== HexCer 42:2;O3 ==

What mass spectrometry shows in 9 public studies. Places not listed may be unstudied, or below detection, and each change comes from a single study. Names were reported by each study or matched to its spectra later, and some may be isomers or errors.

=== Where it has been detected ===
- whole body (Haemonchus contortus) — 1 study
- tongue (Homo sapiens) — 1 study
- stool (Homo sapiens) — 1 study
- adrenal gland (Mus musculus) — 1 study
- ear skin (Mus musculus) — 1 study
- feces (Mus musculus) — 1 study
- adipose tissue (Mus musculus) — 1 study
- liver (Mus musculus) — 1 study
- hippocampus (Rattus norvegicus) — 1 study
- optic chiasm (Xenopus laevis) — 1 study

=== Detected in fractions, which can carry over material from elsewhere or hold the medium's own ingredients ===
- skeletal muscle, mitochondria (Mus musculus) — 1 study